== Salmo salar Apolipoprotein A-II (LOC106605687) ==

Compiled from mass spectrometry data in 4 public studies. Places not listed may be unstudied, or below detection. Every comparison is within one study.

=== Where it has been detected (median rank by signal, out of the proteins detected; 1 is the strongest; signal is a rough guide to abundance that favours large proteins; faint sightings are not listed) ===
skin mucus | #16 of 860 (1 study)
blood serum | #40 of 440 (1 study)
blood plasma | #73 of 370 (1 study)
pituitary gland | #650 of 9400 (1 study)
telencephalon | #830 of 9700 (1 study)
cerebellum | #1200 of 9300 (1 study)
optic tectum | #1500 of 9400 (1 study)
medulla oblongata | #1700 of 9100 (1 study)